**PRP28, Pre-mRNA-splicing ATP-dependent RNA helicase PRP28 in Saccharomyces cerevisiae**

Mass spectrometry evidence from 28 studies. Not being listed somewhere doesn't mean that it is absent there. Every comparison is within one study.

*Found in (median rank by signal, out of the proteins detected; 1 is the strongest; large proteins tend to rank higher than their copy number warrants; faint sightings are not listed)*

• cultured cells  no. 2300 of 3900 (24 studies, middle half 1800 to 2700)

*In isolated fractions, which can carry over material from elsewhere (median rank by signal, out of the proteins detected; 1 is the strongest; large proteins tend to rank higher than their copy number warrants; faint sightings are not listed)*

• cultured cells, soluble fraction  no. 350 of 1800 (1 study)

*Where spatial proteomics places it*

• nucleus  yeast cells

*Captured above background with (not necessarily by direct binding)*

• TAP-tag purifications from Saccharomyces cerevisiae cells vs total protein extract of Saccharomyces cerevisiae cells; Lsm7-TAP pull-down vs total extract: 260-fold (n=3)

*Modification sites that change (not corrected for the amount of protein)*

• S57 phosphorylation (P23394): Saccharomyces cerevisiae cells grown in SD medium; 8 days of starvation vs exponential growth, both untreated: quantified only in day 8 untreated (n=3)
• S69 phosphorylation (P23394): Saccharomyces cerevisiae wild-type cells grown in synthetic dextrose complete medium; nitrogen starvation vs exponential growth, wild type: 1.6-fold higher (n=6)
• T53 phosphorylation (P23394): Saccharomyces cerevisiae cells grown in synthetic dextrose complete medium; rapamycin for 1 h vs untreated, in npr1 deletion cells: 1.6-fold higher (n=3)
• T53 phosphorylation (P23394): Saccharomyces cerevisiae cells grown in SD medium; 8 days of starvation vs exponential growth, both untreated: quantified only in day 8 untreated (n=3)
• T55 phosphorylation (P23394): Saccharomyces cerevisiae wild-type cells grown in synthetic dextrose complete medium; nitrogen starvation vs exponential growth, wild type: 2.1-fold higher (n=6)